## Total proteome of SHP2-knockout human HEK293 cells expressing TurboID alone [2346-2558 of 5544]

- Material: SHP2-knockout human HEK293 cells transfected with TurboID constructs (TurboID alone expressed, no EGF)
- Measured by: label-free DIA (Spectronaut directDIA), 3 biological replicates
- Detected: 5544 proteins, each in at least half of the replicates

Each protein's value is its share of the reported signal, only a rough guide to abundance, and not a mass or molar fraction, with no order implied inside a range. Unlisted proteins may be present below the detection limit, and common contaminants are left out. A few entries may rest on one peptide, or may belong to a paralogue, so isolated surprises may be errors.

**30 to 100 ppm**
- ABCB10, ATP-binding cassette sub-family B member 10, mitochondrial
- ABCC1, Multidrug resistance-associated protein 1
- ACAA1, 3-ketoacyl-CoA thiolase, peroxisomal
- ACP2, Lysosomal acid phosphatase
- ACSF3, Malonate--CoA ligase ACSF3, mitochondrial
- ADAM10, Disintegrin and metalloproteinase domain-containing protein 10
- ADNP, Activity-dependent neuroprotector homeobox protein
- ANXA3, Annexin A3
- APOBEC3C, DNA dC->dU-editing enzyme APOBEC-3C
- APPL1, DCC-interacting protein 13-alpha
- ARHGAP1, Rho GTPase-activating protein 1
- ARL1, ADP-ribosylation factor-like protein 1
- ARMC1, Armadillo repeat-containing protein 1
- ARMC10, Armadillo repeat-containing protein 10
- ARPC1B, Actin-related protein 2/3 complex subunit 1B
- ATOX1, Copper transport protein ATOX1
- ATP6V1C1, V-type proton ATPase subunit C 1
- ATP6V1D, V-type proton ATPase subunit D
- ATPAF1, ATP synthase mitochondrial F1 complex assembly factor 1
- ATXN2, Ataxin-2
- BAIAP2L1, BAR/IMD domain-containing adapter protein 2-like 1
- BLM, RecQ-like DNA helicase BLM
- BPTF, Nucleosome-remodeling factor subunit BPTF
- CARS2, Probable cysteine--tRNA ligase, mitochondrial
- CBR3, Carbonyl reductase [NADPH] 3
- CBS, Cystathionine beta-synthase
- CC2D1A, Coiled-coil and C2 domain-containing protein 1A
- CD47, Leukocyte surface antigen CD47
- CDC23, Cell division cycle protein 23 homolog
- CDS2, Phosphatidate cytidylyltransferase 2
- CKS1B, Cyclin-dependent kinases regulatory subunit 1
- CLCC1, Chloride channel CLIC-like protein 1
- CNPY2, Protein canopy homolog 2
- COA7, Cytochrome c oxidase assembly factor 7
- COASY, Bifunctional coenzyme A synthase
- COPS7A, COP9 signalosome complex subunit 7a
- COPZ1, Coatomer subunit zeta-1
- COX15, Heme A synthase COX15
- CRIP2, Cysteine-rich protein 2
- CRK, Adapter molecule crk
- CTSA, Lysosomal protective protein
- CUX1, Homeobox protein cut-like 1
- CWC15, Spliceosome-associated protein CWC15 homolog
- DBT, Lipoamide acyltransferase component of branched-chain alpha-keto acid dehydrogenase complex, mitochondrial
- DCTN5, Dynactin subunit 5
- DHODH, Dihydroorotate dehydrogenase (quinone), mitochondrial
- DHX36, ATP-dependent DNA/RNA helicase DHX36
- DNAJC13, DnaJ homolog subfamily C member 13
- DNPEP, Aspartyl aminopeptidase
- DSP, Desmoplakin
- DUSP3, Dual specificity protein phosphatase 3
- DYNLT3, Dynein light chain Tctex-type 3
- EGLN1, Egl nine homolog 1
- ENDOG, Endonuclease G, mitochondrial
- ENY2, Transcription and mRNA export factor ENY2
- EPB41, Protein 4.1
- ERAP1, Endoplasmic reticulum aminopeptidase 1
- ERCC3, General transcription and DNA repair factor IIH helicase/translocase subunit XPB
- ETFDH, Electron transfer flavoprotein-ubiquinone oxidoreductase, mitochondrial
- EXOC6B, Exocyst complex component 6B
- EXOSC1, Exosome complex component CSL4
- FAM98A, Protein FAM98A
- FBXO22, F-box only protein 22
- FUCA1, Tissue alpha-L-fucosidase
- GATAD2A, Transcriptional repressor p66-alpha
- GINS1, DNA replication complex GINS protein PSF1
- GLE1, mRNA export factor GLE1
- GMPPB, Mannose-1-phosphate guanylyltransferase catalytic subunit beta
- GNPNAT1, Glucosamine 6-phosphate N-acetyltransferase
- GPHN, Gephyrin
- GSK3B, Glycogen synthase kinase-3 beta
- GSN, Gelsolin
- GYG1, Glycogenin-1
- H2AZ1/H2AZ2, Histone H2A.Z
- H3BN98, 40S ribosomal protein S15a
- HECTD1, E3 ubiquitin-protein ligase HECTD1
- HMGN1, Non-histone chromosomal protein HMG-14
- HMOX1, Heme oxygenase 1
- HNRNPLL, Heterogeneous nuclear ribonucleoprotein L-like
- HOOK1, Protein Hook homolog 1
- HSP90AB4P, Putative heat shock protein HSP 90-beta 4
- IBA57, Iron-sulfur cluster assembly factor IBA57, mitochondrial
- ICMT, Protein-S-isoprenylcysteine O-methyltransferase
- IER3IP1, Immediate early response 3-interacting protein 1
- IFT25, Intraflagellar transport protein 25 homolog
- IFT27, Intraflagellar transport protein 27 homolog
- INTS14, Integrator complex subunit 14
- ISCU, Iron-sulfur cluster assembly enzyme ISCU
- KDSR, 3-ketodihydrosphingosine reductase
- LCLAT1, Lysocardiolipin acyltransferase 1
- LEMD2, LEM domain-containing protein 2
- LGALS1, Galectin-1
- LRCH2, Leucine-rich repeat and calponin homology domain-containing protein 2
- LRRC1, Leucine-rich repeat-containing protein 1
- LSM2, U6 snRNA-associated Sm-like protein LSm2
- LXN, Latexin
- LYPLA2, Acyl-protein thioesterase 2
- LYRM7, Complex III assembly factor LYRM7
- METAP1, Methionine aminopeptidase 1
- MFAP1, Microfibrillar-associated protein 1
- MGME1, Mitochondrial genome maintenance exonuclease 1
- MIB1, E3 ubiquitin-protein ligase MIB1
- MIPEP, Mitochondrial intermediate peptidase
- MIX23, Protein MIX23
- MKI67, Proliferation marker protein Ki-67
- MPC2, Mitochondrial pyruvate carrier 2
- MRPL34, Large ribosomal subunit protein bL34m
- MRPL52, Large ribosomal subunit protein mL52
- MRPL57, Large ribosomal subunit protein mL63
- MRPS16, Small ribosomal subunit protein bS16m
- MT-CO1, Cytochrome c oxidase subunit 1
- MTARC2, Mitochondrial amidoxime reducing component 2
- MTHFS, 5-formyltetrahydrofolate cyclo-ligase
- MTIF2, Translation initiation factor IF-2, mitochondrial
- NACC1, Nucleus accumbens-associated protein 1
- NDUFB11, NADH dehydrogenase [ubiquinone] 1 beta subcomplex subunit 11, mitochondrial
- NELFA, Negative elongation factor A
- NEMP1, Nuclear envelope integral membrane protein 1
- NMD3, 60S ribosomal export protein NMD3
- NOC4L, Nucleolar complex protein 4 homolog
- NOMO1, Nodal modulator 1
- NOSIP, Nitric oxide synthase-interacting protein
- NRDC, Nardilysin
- NRM, Nurim
- NUDT1, Oxidized purine nucleoside triphosphate hydrolase
- P4HA2, Prolyl 4-hydroxylase subunit alpha-2
- PARN, Poly(A)-specific ribonuclease PARN
- PDCD11, Protein RRP5 homolog
- PDK1, [Pyruvate dehydrogenase (acetyl-transferring)] kinase isozyme 1, mitochondrial
- PDLIM5, PDZ and LIM domain protein 5
- PGP, Glycerol-3-phosphate phosphatase
- PHF10, PHD finger protein 10
- PHF3, PHD finger protein 3
- PIGS, GPI-anchor transamidase component PIGS
- PLOD2, Procollagen-lysine,2-oxoglutarate 5-dioxygenase 2
- PNPLA6, Patatin-like phospholipase domain-containing protein 6
- POLE3, DNA polymerase epsilon subunit 3
- POMK, Protein O-mannose kinase
- PPIG, Peptidyl-prolyl cis-trans isomerase G
- PPP4R2, Serine/threonine-protein phosphatase 4 regulatory subunit 2
- PPP6C, Serine/threonine-protein phosphatase 6 catalytic subunit
- PRKACA, cAMP-dependent protein kinase catalytic subunit alpha
- PRKCA, Protein kinase C alpha type
- PSMD9, 26S proteasome non-ATPase regulatory subunit 9
- PTGFRN, Prostaglandin F2 receptor negative regulator
- QPRT, Nicotinate-nucleotide pyrophosphorylase [carboxylating]
- RAB4A, Ras-related protein Rab-4A
- RAB9A, Ras-related protein Rab-9A
- RAP2B, Ras-related protein Rap-2b
- RBM34, RNA-binding protein 34
- RCC1L, RCC1-like G exchanging factor-like protein
- RMDN3, Regulator of microtubule dynamics protein 3
- RNMT, mRNA cap guanine-N(7) methyltransferase
- RPAP3, RNA polymerase II-associated protein 3
- SCAMP4, Secretory carrier-associated membrane protein 4
- SCRN1, Secernin-1
- SEC62, Translocation protein SEC62
- SELENOO, Protein adenylyltransferase SelO, mitochondrial
- SEPHS1, Selenide, water dikinase 1
- SFXN4, Sideroflexin-4
- SH3GLB2, Endophilin-B2
- SKIC3, Superkiller complex protein 3
- SLC31A1, High affinity copper uptake protein 1
- SLC35F6, Solute carrier family 35 member F6
- SMARCA5, SWI/SNF-related matrix-associated actin-dependent regulator of chromatin subfamily A member 5
- SNRPE, Small nuclear ribonucleoprotein E
- SRC, Proto-oncogene tyrosine-protein kinase Src
- STAU2, Double-stranded RNA-binding protein Staufen homolog 2
- STRN4, Striatin-4
- STX3, Syntaxin-3
- STXBP3, Syntaxin-binding protein 3
- SUN2, SUN domain-containing protein 2
- SUPV3L1, ATP-dependent RNA helicase SUPV3L1, mitochondrial
- SUZ12, Polycomb protein SUZ12
- SYNGR1, Synaptogyrin-1
- SYNJ2BP, Synaptojanin-2-binding protein
- TEX264, Testis-expressed protein 264
- TFCP2, Alpha-globin transcription factor CP2
- THYN1, Thymocyte nuclear protein 1
- TIGAR, Fructose-2,6-bisphosphatase TIGAR
- TIMM21, Mitochondrial import inner membrane translocase subunit Tim21
- TIMM29, Mitochondrial import inner membrane translocase subunit Tim29
- TJP1, \Tight junction protein ZO-1
- TMA7, Translation machinery-associated protein 7
- TMEM192, Transmembrane protein 192
- TMEM214, Transmembrane protein 214
- TMEM70, Transmembrane protein 70, mitochondrial
- TPM1, \Tropomyosin 1 (Alpha), isoform CRA_m\
- TRIP10, Cdc42-interacting protein 4
- TRMT6, tRNA (adenine(58)-N(1))-methyltransferase non-catalytic subunit TRM6
- TRRAP, Transformation/transcription domain-associated protein
- TSG101, Tumor susceptibility gene 101 protein
- TUBAL3, Tubulin alpha chain-like 3
- UAP1, UDP-N-acetylhexosamine pyrophosphorylase
- UBA52, Ubiquitin-ribosomal protein eL40 fusion protein
- UBA6, Ubiquitin-like modifier-activating enzyme 6
- UBL4A, Ubiquitin-like protein 4A
- UBR5, E3 ubiquitin-protein ligase UBR5
- UFC1, Ubiquitin-fold modifier-conjugating enzyme 1
- UPF3B, Regulator of nonsense transcripts 3B
- UTP3, Something about silencing protein 10
- VASP, Vasodilator-stimulated phosphoprotein
- VPS28, Vacuolar protein sorting-associated protein 28 homolog
- VTI1B, Vesicle transport through interaction with t-SNAREs homolog 1B
- WASL, Actin nucleation-promoting factor WASL
- WDR44, WD repeat-containing protein 44
- WTAP, Pre-mRNA-splicing regulator WTAP
- XRCC1, DNA repair protein XRCC1
- YIPF6, Protein YIPF6
- YKT6, Synaptobrevin homolog YKT6
- YME1L1, ATP-dependent zinc metalloprotease YME1L1
- ZFPL1, Zinc finger protein-like 1
- ZW10, Centromere/kinetochore protein zw10 homolog